clpY – ATP-dependent protease ATPase subunit ClpY in Bacillus subtilis

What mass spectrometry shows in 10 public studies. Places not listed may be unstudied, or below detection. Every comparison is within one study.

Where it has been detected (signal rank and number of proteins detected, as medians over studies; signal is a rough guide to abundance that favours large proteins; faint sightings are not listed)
• pellicle biofilm; #270 of 2500 (1 study)
• cultured cells; #310 of 1700 (7 studies, 77 to 540)
• spores; #280 of 1300 (1 study)
• spores and germinating cells; #590 of 1500 (1 study)

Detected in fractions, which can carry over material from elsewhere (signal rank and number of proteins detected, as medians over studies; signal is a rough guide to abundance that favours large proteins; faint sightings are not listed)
• cultured cells, soluble fraction; #270 of 1700 (1 study)

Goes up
• Bacillus subtilis PY79 wild-type cells; 3% ethanol (60 min) vs untreated: 1.6x (n=3)
• Bacillus subtilis PY79 cells with clean deletion of rsbRA-rsbS and all other stressosome components; 3% ethanol (60 min) vs untreated, in stressosome deletion strain: 1.6x (n=3)
• Bacillus subtilis PY79 cells with stop codons in rsbRA and rsbS and deletion of other stressosome components; 3% ethanol (60 min) vs untreated, in rsbRA/rsbS stop-codon strain: 1.5x (n=3)
• Bacillus subtilis 168 cells grown in LB; transition phase vs late exponential phase, wild type: 1.8x (n=4)